## Nuclear pore-enriched fraction of human DLD-1 cells with auxin-degradable GANP, untreated (label-free) (rows 1–505 of 1516)

GANP is the scaffold subunit of TREX-2, a complex that docks at the nuclear basket and helps export messenger RNA. In these DLD-1 colorectal cancer cells, endogenous GANP carries an auxin-inducible degron, and this sample is from cells not given auxin. The nuclear pore-enriched fraction was obtained by detergent and RNase extraction of cells on the plate followed by elution with Empigen BB.

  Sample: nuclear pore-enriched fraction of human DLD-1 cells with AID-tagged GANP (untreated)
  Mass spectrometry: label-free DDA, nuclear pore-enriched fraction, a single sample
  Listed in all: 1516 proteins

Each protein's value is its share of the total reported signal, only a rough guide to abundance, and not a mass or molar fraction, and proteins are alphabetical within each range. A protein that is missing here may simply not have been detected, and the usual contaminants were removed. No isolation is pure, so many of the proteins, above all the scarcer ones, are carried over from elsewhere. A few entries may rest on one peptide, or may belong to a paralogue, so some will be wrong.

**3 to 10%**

| gene | accession | known location |
| --- | --- | --- |
| GAPDH | P04406 | cytoplasm and cytosol |
| LMNA | P02545 | nucleus and nucleoplasm |
| PLEC | Q15149 | cytoplasm and cytoskeleton |

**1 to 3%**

| gene name | accession | known location |
| --- | --- | --- |
| AHNAK | Q09666 | nucleus |
| DDX5 | P17844 | nucleus and nucleolus |
| DSP | P15924 | cell junction and desmosome |
| HNRNPA1 | P09651 | nucleus and cytoplasm |
| HNRNPA2B1 | P22626 | nucleus and nucleoplasm |
| HNRNPA3 | P51991 | nucleus |
| HNRNPC | P07910 | nucleus |
| HNRNPL | P14866 | nucleus and nucleoplasm |
| LMNB1 | P20700 | nucleus |
| LMNB2 | Q03252 | nucleus |
| NONO | Q15233 | nucleus and nucleolus |
| NPM1 | P06748 | nucleus and nucleolus |
| PARP1 | P09874 | chromosome and nucleus |
| RCC2 | Q9P258 | nucleus and nucleolus |
| SEPTIN9 | Q9UHD8 | cytoplasm and cytoskeleton |
| SFPQ | P23246 | nucleus and cytoplasm |
| SPTBN1 | Q01082 | cytoplasm and cytoskeleton |

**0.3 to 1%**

| gene name | accession | known location |
| --- | --- | --- |
| CHD4 | Q14839 | nucleus and cytoplasm |
| CORO1C | Q9ULV4 | cell membrane and cell projection |
| CTTN | Q14247 | cytoplasm and cytoskeleton |
| DDX17 | Q92841 | nucleus and nucleolus |
| EFTUD2 | Q15029 | nucleus |
| FLNA | P21333 | cytoplasm and cell cortex |
| FUS | P35637 | nucleus |
| HNRNPA0 | Q13151 | nucleus |
| HNRNPR | O43390 | nucleus and microsome |
| HNRNPU | Q00839 | nucleus and chromosome |
| ILF2 | Q12905 | nucleus and nucleolus |
| ILF3 | Q12906 | nucleus and nucleolus |
| KHDRBS1 | Q07666 | nucleus and cytoplasm |
| LIMA1 | Q9UHB6 | cytoplasm and cell junction |
| MISP | Q8IVT2 | cell junction and focal adhesion |
| MYH9 | P35579 | cytoplasm and cytoskeleton |
| NOP56 | O00567 | nucleus and nucleolus |
| PPL | O60437 | cell junction and desmosome |
| PRPF19 | Q9UMS4 | nucleus and nucleoplasm |
| PRPF6 | O94906 | nucleus and nucleoplasm |
| PRPF8 | Q6P2Q9 | nucleus |
| PSIP1 | O75475 | nucleus |
| PTBP1 | P26599 | nucleus |
| RBM14 | Q96PK6 | nucleus and nucleolus |
| SMCHD1 | A6NHR9 | chromosome |
| SNRNP200 | O75643 | nucleus |
| SPTAN1 | Q13813 | cytoplasm and cytoskeleton |
| SYNCRIP | O60506 | cytoplasm and microsome |
| TMPO | ENSG00000120802 |  |
| TOP2A | P11388 | cytoplasm and nucleus |
| TPR | P12270 | nucleus and nuclear pore complex |

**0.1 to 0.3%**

| gene | accession | known location |
| --- | --- | --- |
| ACIN1 | Q9UKV3 | nucleus and nucleoplasm |
| ACTB | P60709 | cytoplasm and cytoskeleton |
| ACTG1 | P63261 | cytoplasm and cytoskeleton |
| ACTR2 | P61160 | cytoplasm and cytoskeleton |
| ACTR3 | P61158 | cytoplasm and cytoskeleton |
| ALDH18A1 | P54886 | mitochondrion |
| ALDOA | P04075 | cytoplasm and myofibril |
| APEX1 | P27695 | nucleus and nucleolus |
| ARID1A | O14497 | nucleus |
| ARPC1A | Q92747 | cytoplasm and cytoskeleton |
| ARPC1B | O15143 | cytoplasm and cytoskeleton |
| BCLAF1 | Q9NYF8 | cytoplasm and nucleus |
| BUB3 | O43684 | nucleus and chromosome |
| CAPZA1 | P52907 | cytoplasm and cytoskeleton |
| CAPZB | P47756 | cytoplasm and cytoskeleton |
| CDC5L | Q99459 | nucleus and cytoplasm |
| CIRBP | Q14011 | nucleus and nucleoplasm |
| CKAP4 | Q07065 | endoplasmic reticulum and cell membrane |
| CNN3 | Q15417 |  |
| CORO1A | P31146 | cytoplasm and cytoskeleton |
| CORO1B | Q9BR76 | cytoplasm and cytoskeleton |
| CPSF1 | Q10570 | nucleus and nucleoplasm |
| CRYZ | Q08257 | cytoplasm |
| DDX1 | Q92499 | nucleus and cytoplasm |
| DDX21 | Q9NR30 | nucleus and nucleolus |
| DDX23 | Q9BUQ8 | nucleus and chromosome |
| DDX3X | O00571 | cell membrane and nucleus |
| DHX15 | O43143 | nucleus and nucleolus |
| DHX9 | Q08211 | nucleus and nucleoplasm |
| DNMT1 | P26358 | nucleus |
| DSG2 | Q14126 | cell membrane and cell junction |
| EIF2A | Q9BY44 |  |
| EWSR1 | Q01844 | nucleus and cytoplasm |
| EZR | P15311 | apical cell membrane and cell projection |
| FBL | P22087 | nucleus and nucleolus |
| HCFC1 | P51610 | cytoplasm and nucleus |
| HMGB1 | P09429 | nucleus and chromosome |
| HMGB2 | P26583 | nucleus and chromosome |
| HNRNPK | P61978 | cytoplasm and nucleus |
| HSPA5 | P11021 | endoplasmic reticulum and melanosome |
| HSPA8 | P11142 | cytoplasm and melanosome |
| JUP | P14923 | cell junction and adherens junction |
| LMO7 | Q8WWI1 |  |
| MAP4 | P27816 | cytoplasm and cytoskeleton |
| MCM2 | P49736 | nucleus and chromosome |
| MCM3 | P25205 | nucleus and chromosome |
| MCM4 | P33991 | nucleus and chromosome |
| MCM5 | P33992 | nucleus and chromosome |
| MCM6 | Q14566 | nucleus and chromosome |
| MCM7 | P33993 | nucleus and chromosome |
| MPRIP | Q6WCQ1 | cytoplasm and cytoskeleton |
| MTREX | P42285 | nucleus and nucleoplasm |
| MYO1B | O43795 |  |
| MYO1C | O00159 | cytoplasm and nucleus |
| NCL | P19338 | nucleus and nucleolus |
| NOLC1 | Q14978 | nucleus and nucleolus |
| NOP58 | Q9Y2X3 | nucleus and nucleolus |
| NUP133 | Q8WUM0 | nucleus and nuclear pore complex |
| NUP98 | P52948 | nucleus and nuclear pore complex |
| PCNA | P12004 | nucleus |
| PCNT | O95613 | cytoplasm and cytoskeleton |
| PKP2 | Q99959 | nucleus and cell junction |
| PPIB | P23284 | virion and endoplasmic reticulum |
| PRPF40A | O75400 | nucleus |
| PSPC1 | Q8WXF1 | nucleus and nucleolus |
| PWP2 | Q15269 | nucleus and nucleolus |
| RACK1 | P63244 | cell membrane and cytoplasm |
| RAE1 | P78406 | cytoplasm and nucleus |
| RALY | Q9UKM9 | nucleus |
| RANBP2 | P49792 | nucleus and nuclear pore complex |
| RBBP4 | Q09028 | nucleus and chromosome |
| RBBP7 | Q16576 | nucleus |
| RBM25 | P49756 | nucleus and cytoplasm |
| RBMX | P38159 | nucleus |
| RECQL | P46063 | nucleus |
| RNPS1 | Q15287 | nucleus and cytoplasm |
| RRP9 | O43818 | nucleus and nucleolus |
| RUVBL1 | Q9Y265 | nucleus and nucleoplasm |
| SAFB | Q15424 | nucleus |
| SAFB2 | Q14151 | cytoplasm and nucleus |
| SART1 | O43290 | nucleus |
| SEPTIN11 | Q9NVA2 | cytoplasm and cytoskeleton |
| SEPTIN2 | Q15019 | cytoplasm and cytoskeleton |
| SEPTIN7 | Q16181 | cytoplasm and chromosome |
| SF3B1 | O75533 | nucleus |
| SF3B2 | Q13435 | nucleus |
| SF3B3 | Q15393 | nucleus |
| SMARCA5 | O60264 | nucleus and chromosome |
| SMARCC1 | Q92922 | nucleus and cytoplasm |
| SMC1A | Q14683 | nucleus and chromosome |
| SMC3 | Q9UQE7 | nucleus and chromosome |
| SMU1 | Q2TAY7 | cytoplasm and nucleus |
| SNRNP40 | Q96DI7 | nucleus |
| SNW1 | Q13573 | nucleus |
| SRRM1 | Q8IYB3 | nucleus |
| SRRM2 | Q9UQ35 | nucleus |
| SRSF3 | P84103 | nucleus and cytoplasm |
| SSRP1 | Q08945 | nucleus and nucleolus |
| SUB1 | P53999 | nucleus |
| SUPT16H | Q9Y5B9 | nucleus and chromosome |
| SVIL | O95425 | cell membrane and cytoplasm |
| TAF15 | Q92804 | nucleus and cytoplasm |
| TBL3 | Q12788 | nucleus and nucleolus |
| TCOF1 | Q13428 | nucleus and nucleolus |
| THOC2 | Q8NI27 | nucleus and cytoplasm |
| THRAP3 | Q9Y2W1 | nucleus and nucleoplasm |
| TJP1 | Q07157 | cell membrane and cell junction |
| TJP2 | Q9UDY2 | cell junction and adherens junction |
| TOP1 | P11387 | nucleus and nucleolus |
| TUBB | P07437 | cytoplasm and cytoskeleton |
| UBTF | P17480 | nucleus and nucleolus |
| UHRF1 | Q96T88 | nucleus |
| USP39 | Q53GS9 | nucleus |
| WDR3 | Q9UNX4 | nucleus and nucleolus |
| WDR36 | ENSG00000134987 |  |
| WDR43 | Q15061 | nucleus and nucleolus |
| ZFR | Q96KR1 | nucleus and cytoplasm |

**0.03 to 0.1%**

| gene | accession | known location |
| --- | --- | --- |
| ABCF1 | Q8NE71 | cytoplasm and nucleus |
| ABLIM1 | O14639 | cytoplasm and cytoskeleton |
| ACTL6A | O96019 | nucleus |
| ADAR | P55265 | cytoplasm and nucleus |
| ADD1 | P35611 | cytoplasm and cytoskeleton |
| ADD3 | Q9UEY8 | cytoplasm and cytoskeleton |
| ADNP | Q9H2P0 | nucleus and chromosome |
| ARPC2 | O15144 | cytoplasm and cytoskeleton |
| ARPC5 | O15511 | cytoplasm and cytoskeleton |
| BAIAP2 | Q9UQB8 | cytoplasm and membrane |
| BAZ1A | Q9NRL2 | nucleus |
| BMS1 | Q14692 | nucleus and nucleolus |
| BRD2 | P25440 | nucleus and chromosome |
| CAPZA2 | P47755 |  |
| CBX3 | Q13185 | nucleus |
| CBX5 | P45973 | nucleus and chromosome |
| CD2AP | Q9Y5K6 | cytoplasm and cytoskeleton |
| CEBPZ | Q03701 | nucleus |
| CGN | Q9P2M7 | cell junction and tight junction |
| CHAMP1 | Q96JM3 | nucleus and chromosome |
| CHERP | Q8IWX8 | cytoplasm and perinuclear region |
| CPSF2 | Q9P2I0 | nucleus |
| CPSF6 | Q16630 | nucleus and nucleoplasm |
| CPSF7 | Q8N684 | nucleus and cytoplasm |
| CRYBG1 | Q9Y4K1 |  |
| CSTF1 | Q05048 | nucleus |
| DBNL | Q9UJU6 | cytoplasm and cytoskeleton |
| DDB1 | Q16531 | cytoplasm and nucleus |
| DDX46 | Q7L014 | nucleus and cajal body |
| DDX6 | P26196 | cytoplasm and p-body |
| DEK | P35659 | nucleus |
| DIDO1 | Q9BTC0 | cytoplasm and nucleus |
| DKC1 | O60832 | nucleus and nucleolus |
| DNM2 | P50570 | cytoplasm and cytoskeleton |
| DPF2 | Q92785 | nucleus and cytoplasm |
| DRG1 | Q9Y295 | nucleus and cytoplasm |
| DYNC1H1 | Q14204 | cytoplasm and cytoskeleton |
| EIF5B | O60841 | cytoplasm |
| EPRS1 | P07814 | cytoplasm and cytosol |
| EXOSC10 | Q01780 | cytoplasm and nucleus |
| EXOSC3 | Q9NQT5 | cytoplasm and nucleus |
| FEN1 | P39748 | nucleus and nucleolus |
| FIP1L1 | Q6UN15 | nucleus |
| FKBP3 | Q00688 | nucleus |
| FLNB | O75369 | cytoplasm and cell cortex |
| GATAD2A | Q86YP4 | nucleus and chromosome |
| GATAD2B | Q8WXI9 | nucleus and chromosome |
| GRHL2 | Q6ISB3 | nucleus and membrane |
| HDAC1 | Q13547 | nucleus |
| HDAC2 | Q92769 | nucleus and cytoplasm |
| HMGA1 | P17096 | nucleus and chromosome |
| HNRNPAB | Q99729 | nucleus and cytoplasm |
| HNRNPD | Q14103 | nucleus and cytoplasm |
| HNRNPLL | Q8WVV9 |  |
| HSD17B4 | P51659 | peroxisome |
| IK | Q13123 | nucleus and nucleoplasm |
| IMPDH2 | P12268 | cytoplasm and nucleus |
| KDM1A | O60341 | nucleus and chromosome |
| KIF2A | O00139 | cytoplasm and cytoskeleton |
| KIF2C | Q99661 | cytoplasm and cytoskeleton |
| KIF4A | O95239 | nucleus and cytoplasm |
| KTN1 | Q86UP2 | endoplasmic reticulum |
| LAD1 | O00515 | secreted and extracellular space |
| LGALS8 | O00214 | cytoplasmic vesicle and cytoplasm |
| LIG3 | P49916 | mitochondrion and nucleus |
| LUC7L2 | Q9Y383 | nucleus and nucleoplasm |
| LUZP1 | Q86V48 | cytoplasm and cytoskeleton |
| MACF1 | Q9UPN3 | cytoplasm and cytoskeleton |
| MAP2 | P11137 | cytoplasm and cytoskeleton |
| MAP7 | Q14244 | cytoplasm and perinuclear region |
| MDH2 | P40926 | mitochondrion |
| MED1 | Q15648 | nucleus |
| METAP1 | P53582 | cytoplasm |
| MFAP1 | P55081 | nucleus |
| MKI67 | P46013 | chromosome and nucleus |
| MPHOSPH10 | O00566 | nucleus and nucleolus |
| MRE11 | P49959 | nucleus and chromosome |
| MTA2 | O94776 | nucleus |
| MTHFD1 | P11586 | cytoplasm |
| MYH10 | P35580 | cell projection and lamellipodium |
| MYH14 | Q7Z406 |  |
| MYO1D | O94832 | cytoplasm and perikaryon |
| NIP7 | Q9Y221 | nucleus and nucleolus |
| NOL11 | Q9H8H0 | nucleus and nucleolus |
| NOL6 | Q9H6R4 | nucleus and nucleolus |
| NT5E | P21589 | cell membrane |
| NUP107 | P57740 | nucleus and nuclear pore complex |
| NUP153 | P49790 | nucleus and nuclear pore complex |
| NUP160 | Q12769 | nucleus and nuclear pore complex |
| NUP188 | Q5SRE5 | nucleus and nuclear pore complex |
| NUP205 | Q92621 | nucleus and nuclear pore complex |
| NUP214 | P35658 | nucleus and nuclear pore complex |
| NUP37 | Q8NFH4 | chromosome and centromere |
| NUP54 | Q7Z3B4 | nucleus and nuclear pore complex |
| NUP62 | P37198 | nucleus and nuclear pore complex |
| NUP88 | Q99567 | nucleus and nuclear pore complex |
| NUP93 | Q8N1F7 | nucleus and nuclear pore complex |
| NXF1 | Q9UBU9 | nucleus and nucleoplasm |
| PBRM1 | Q86U86 | nucleus |
| PCBP1 | Q15365 | nucleus and cytoplasm |
| PDCD11 | Q14690 | nucleus and nucleolus |
| PDS5B | Q9NTI5 | nucleus |
| PES1 | O00541 | nucleus and nucleolus |
| PLRG1 | O43660 | nucleus |
| PNKP | Q96T60 | nucleus and chromosome |
| PNN | Q9H307 | nucleus and cell junction |
| POF1B | Q8WVV4 | cell junction and tight junction |
| POLR1A | O95602 | nucleus and nucleolus |
| PPHLN1 | Q8NEY8 | nucleus and cytoplasm |
| PPP1R10 | Q96QC0 | nucleus and chromosome |
| PPP1R12A | O14974 | cytoplasm and cytoskeleton |
| PRPF38A | Q8NAV1 | nucleus |
| PRPF4 | O43172 | nucleus |
| PRSS23 | O95084 | secreted |
| PUF60 | Q9UHX1 | nucleus |
| RAD50 | Q92878 | nucleus and chromosome |
| RANGAP1 | P46060 | cytoplasm and nucleus |
| RBM15 | Q96T37 | nucleus and nucleoplasm |
| RBM39 | Q14498 | nucleus |
| RCC1 | P18754 | nucleus and chromosome |
| RIF1 | Q5UIP0 | nucleus and chromosome |
| RING1 | Q06587 | nucleus |
| RPL3 | P39023 | nucleus and nucleolus |
| RPL6 | Q02878 | cytoplasm and cytosol |
| RPS20 | P60866 | cytoplasm |
| RRBP1 | Q9P2E9 | endoplasmic reticulum |
| RRP15 | Q9Y3B9 |  |
| RTCB | Q9Y3I0 | nucleus and cytoplasm |
| RUVBL2 | Q9Y230 | nucleus and nucleoplasm |
| SAP18 | O00422 | nucleus and cytoplasm |
| SEC13 | P55735 | cytoplasmic vesicle and copii-coated vesicle membrane |
| SEH1L | Q96EE3 | chromosome and centromere |
| SEPTIN10 | Q9P0V9 | cytoplasm and cytoskeleton |
| SEPTIN8 | Q92599 | cytoplasm and cytoskeleton |
| SERBP1 | Q8NC51 | cytoplasm and nucleus |
| SIPA1L1 | O43166 | cytoplasm and cytoskeleton |
| SMARCA4 | P51532 | nucleus |
| SMARCC2 | Q8TAQ2 | nucleus |
| SMARCE1 | Q969G3 | nucleus |
| SMC6 | Q96SB8 | nucleus and chromosome |
| SNRNP70 | P08621 | nucleus and nucleoplasm |
| SNRPA1 | P09661 | nucleus |
| SRSF11 | Q05519 | nucleus |
| SSBP1 | Q04837 | mitochondrion |
| SUPT5H | O00267 | nucleus |
| SUPT6H | Q7KZ85 | nucleus |
| TCERG1 | O14776 | nucleus |
| THOC1 | Q96FV9 | nucleus and nucleoplasm |
| THOC3 | Q96J01 | nucleus |
| THOC5 | Q13769 | nucleus and cytoplasm |
| THOC6 | Q86W42 | nucleus |
| TOP2B | Q02880 | nucleus and nucleolus |
| TP53BP1 | Q12888 | nucleus and chromosome |
| TPX2 | Q9ULW0 | nucleus and cytoplasm |
| U2SURP | O15042 | nucleus |
| UACA | Q9BZF9 | nucleus and cytoplasm |
| UTP15 | Q8TED0 | nucleus and nucleolus |
| UTP18 | Q9Y5J1 | nucleus and nucleolus |
| UTP4 | Q969X6 | nucleus and nucleolus |
| VRK1 | Q99986 | nucleus and cytoplasm |
| WDR33 | Q9C0J8 | nucleus |
| WDR5 | P61964 | nucleus |
| WDR75 | Q8IWA0 | nucleus and nucleolus |
| WDR82 | Q6UXN9 | nucleus and chromosome |
| WTAP | Q15007 | nucleus and nucleoplasm |
| XRCC1 | P18887 | nucleus and chromosome |
| XRN2 | Q9H0D6 | nucleus and nucleolus |
| YLPM1 | P49750 | nucleus |
| ZC3H11A | O75152 | nucleus |
| ZC3H4 | Q9UPT8 | chromosome |
| ZMYND8 | Q9ULU4 | nucleus and chromosome |
| ZNF207 | O43670 | nucleus and chromosome |
| ZNF638 | Q14966 | nucleus |

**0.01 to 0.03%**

| gene | accession | known location |
| --- | --- | --- |
| AATF | Q9NY61 | nucleus and nucleolus |
| ACTBL2 | Q562R1 | cytoplasm and cytoskeleton |
| AKAP2 | ENSG00000241978 |  |
| AKAP9 | Q99996 | Golgi and cytoplasm |
| AQR | O60306 | nucleus and nucleoplasm |
| ARID2 | Q68CP9 | nucleus |
| ASH2L | Q9UBL3 | nucleus |
| ATRX | P46100 | nucleus and chromosome |
| BAIAP2L1 | Q9UHR4 | cytoplasm and cytoskeleton |
| BAZ1B | Q9UIG0 | nucleus |
| BOP1 | Q14137 | nucleus and nucleolus |
| CBX1 | P83916 | nucleus |
| CBX8 | Q9HC52 | nucleus |
| CCAR1 | Q8IX12 | cytoplasm and perinuclear region |
| CCN2 | P29279 | secreted and extracellular space |
| CD2BP2 | O95400 | cytoplasm and nucleus |
| CDC40 | O60508 | nucleus |
| CENPF | P49454 | cytoplasm and perinuclear region |
| CMAS | Q8NFW8 | nucleus |
| CSRP1 | P21291 | nucleus |
| CSRP2 | Q16527 | nucleus |
| CSTF3 | Q12996 | nucleus |
| CTDSPL2 | Q05D32 |  |
| CTR9 | Q6PD62 | nucleus |
| CWC15 | Q9P013 | nucleus |
| DAZAP1 | Q96EP5 | cytoplasm and nucleus |
| DDX18 | Q9NVP1 | nucleus and nucleolus |
| DDX39B | Q13838 | nucleus and cytoplasm |
| DDX47 | Q9H0S4 | nucleus and nucleolus |
| DLG1 | Q12959 | cell membrane and basolateral cell membrane |
| DNAJA3 | Q96EY1 | mitochondrion and cytoplasm |
| DPYSL2 | Q16555 | cytoplasm and cytosol |
| EDF1 | O60869 | cytoplasm and nucleus |
| EEF1A1 | P68104 | cytoplasm and nucleus |
| EIF2S2 | P20042 | cytoplasm and cytosol |
| EIF4A3 | P38919 | nucleus and cytoplasm |
| EMG1 | Q92979 | nucleus and nucleolus |
| EP400 | Q96L91 | nucleus |
| ERH | P84090 | nucleus |
| EXOSC1 | Q9Y3B2 | nucleus and nucleolus |
| EXOSC2 | Q13868 | cytoplasm and nucleus |
| EXOSC4 | Q9NPD3 | cytoplasm and nucleus |
| EXOSC5 | Q9NQT4 | nucleus and nucleolus |
| EXOSC7 | Q15024 | nucleus and nucleolus |
| EXOSC8 | Q96B26 | cytoplasm and nucleus |
| EXOSC9 | Q06265 | cytoplasm and nucleus |
| FARSB | Q9NSD9 | cytoplasm |
| FAT1 | Q14517 | cell membrane and nucleus |
| FTSJ3 | Q8IY81 | nucleus and nucleolus |
| FXR1 | P51114 | cytoplasm and cytoplasmic ribonucleoprotein granule |
| GAR1 | Q9NY12 | nucleus and nucleolus |
| GLYR1 | Q49A26 | nucleus and chromosome |
| GRWD1 | Q9BQ67 | nucleus and nucleolus |
| GTF3C2 | Q8WUA4 | nucleus |
| GTF3C4 | Q9UKN8 | nucleus |
| HEATR1 | Q9H583 | nucleus and nucleolus |
| HIRA | P54198 | nucleus and pml body |
| HNRNPM | P52272 | nucleus and nucleolus |
| IWS1 | Q96ST2 | nucleus |
| KDM2A | Q9Y2K7 | nucleus and nucleoplasm |
| KIF23 | Q02241 | nucleus and cytoplasm |
| LRRC59 | Q96AG4 | microsome membrane and endoplasmic reticulum |
| LUC7L3 | O95232 | nucleus |
| MED14 | O60244 | nucleus |
| MED16 | Q9Y2X0 | nucleus |
| MED17 | Q9NVC6 | nucleus |
| MED4 | Q9NPJ6 | nucleus |
| MIDEAS | Q6PJG2 | nucleus |
| MORC2 | Q9Y6X9 | nucleus and cytoplasm |
| MPHOSPH8 | Q99549 | nucleus and chromosome |
| MTA1 | Q13330 | nucleus and cytoplasm |
| MYL6 | P60660 |  |
| MYO5A | Q9Y4I1 |  |
| NAT10 | Q9H0A0 | nucleus and nucleolus |
| NBN | O60934 | nucleus and chromosome |
| NCOA5 | Q9HCD5 | nucleus |
| NKRF | O15226 | nucleus and nucleolus |
| NOP2 | P46087 | nucleus and nucleolus |
| NUP155 | O75694 | nucleus and nuclear pore complex |
| NUP35 | Q8NFH5 | nucleus and nuclear pore complex |
| NUP43 | Q8NFH3 | chromosome and centromere |
| NUP50 | Q9UKX7 | nucleus and nuclear pore complex |
| NUP58 | Q9BVL2 | nucleus and nuclear pore complex |
| PA2G4 | Q9UQ80 | cytoplasm and nucleus |
| PAXBP1 | Q9Y5B6 | nucleus |
| PCF11 | O94913 | nucleus |
| PHF3 | Q92576 |  |
| PHF5A | Q7RTV0 | nucleus |
| POGZ | Q7Z3K3 | nucleus and chromosome |
| POLR1B | Q9H9Y6 | nucleus and nucleolus |
| POLR1C | O15160 | nucleus and nucleolus |
| POLR1G | O15446 | nucleus and nucleolus |
| PPIG | Q13427 | nucleus |
| PPIH | O43447 | nucleus and cytoplasm |
| PPIL1 | Q9Y3C6 | nucleus |
| PPP1CB | P62140 | cytoplasm and nucleus |
| PQBP1 | O60828 | nucleus and cytoplasmic granule |
| PRKAR2A | P13861 | cytoplasm and cell membrane |
| PRKDC | P78527 | nucleus and nucleolus |
| PRP4K | Q13523 | nucleus and chromosome |
| PRPF3 | O43395 | nucleus |
| PWP1 | Q13610 | nucleus and nucleolus |
| QSOX1 | O00391 | Golgi and secreted |
| RACGAP1 | Q9H0H5 | nucleus and cytoplasm |
| RAD21 | O60216 | nucleus and chromosome |
| RAI14 | Q9P0K7 | cytoplasm and cytoskeleton |
| RBBP5 | Q15291 | nucleus |
| RBBP6 | Q7Z6E9 | nucleus and nucleolus |
| RBM17 | Q96I25 | nucleus |
| RBM22 | Q9NW64 | nucleus and cytoplasm |
| RBM8A | Q9Y5S9 | nucleus and cytoplasm |
| RBPJ | Q06330 | nucleus and cytoplasm |
| RCL1 | Q9Y2P8 | nucleus and nucleolus |
| RFC1 | P35251 | nucleus |
| RFC2 | P35250 | nucleus |
| RNF20 | Q5VTR2 | nucleus |
| RNF40 | O75150 | nucleus |
| RPL23 | P62829 | cytoplasm |
| RPL4 | P36578 | cytoplasm |
| RPL5 | P46777 | cytoplasm and nucleus |
| RPS3A | P61247 | cytoplasm and nucleus |
| RPSA | P08865 | cell membrane and cytoplasm |
| RRP8 | O43159 | nucleus and nucleolus |
| RUNX2 | Q13950 | nucleus and cytoplasm |
| SF1 | Q15637 | nucleus |
| SF3A1 | Q15459 | nucleus |
| SF3A3 | Q12874 | nucleus |
| SH3KBP1 | Q96B97 | cytoplasm and cytoskeleton |
| SIN3A | Q96ST3 | nucleus and nucleolus |
| SLTM | Q9NWH9 | nucleus |
| SMARCD1 | Q96GM5 | nucleus |
| SMC5 | Q8IY18 | nucleus and chromosome |
| SND1 | Q7KZF4 | cytoplasm and nucleus |
| SNRPB2 | P08579 | nucleus |
| SNRPC | P09234 | nucleus |
| SRSF1 | Q07955 | cytoplasm and nucleus |
| SRSF10 | O75494 | nucleus and cytoplasm |
| SRSF7 | Q16629 | nucleus and cytoplasm |
| SUMO1 | P63165 | nucleus and cytoplasm |
| SUZ12 | Q15022 | nucleus |
| TAF4 | O00268 | nucleus |
| TAF5 | Q15542 | nucleus |
| TFIP11 | Q9UBB9 | cytoplasm and nucleus |
| TMEM209 | Q96SK2 | membrane and nucleus |
| TMOD3 | Q9NYL9 | cytoplasm and cytoskeleton |
| TOE1 | Q96GM8 | nucleus and nucleolus |
| TOX4 | O94842 | nucleus and chromosome |
| TRA2B | P62995 | nucleus |
| TRIM25 | Q14258 | cytoplasm and stress granule |
| TRIM28 | Q13263 | nucleus |
| TRIOBP | Q9H2D6 | nucleus and cytoplasm |
| TUBA1C | Q9BQE3 | cytoplasm and cytoskeleton |
| TUBA4A | P68366 | cytoplasm and cytoskeleton |
| TUBB3 | Q13509 | cytoplasm and cytoskeleton |
| U2AF2 | P26368 | nucleus |
| UBP1 | Q9NZI7 | nucleus |
| UTP14A | Q9BVJ6 | nucleus and nucleolus |
| VIRMA | Q69YN4 | nucleus and nucleoplasm |
| VPS72 | Q15906 | nucleus |
| WDR1 | O75083 | cytoplasm and cytoskeleton |
| WDR89 | Q96FK6 |  |
| XRCC5 | P13010 | nucleus and nucleolus |
| XRCC6 | P12956 | nucleus and chromosome |
| ZC3H13 | Q5T200 | nucleus and nucleoplasm |

Lamin A/C and plectin lead the list, followed by GAPDH, SFPQ, NONO, PARP1 and several hnRNPs, a composition typical of a crude detergent-insoluble nuclear fraction. TPR, the basket nucleoporin that anchors TREX-2 at the pore, is detected among the abundant proteins.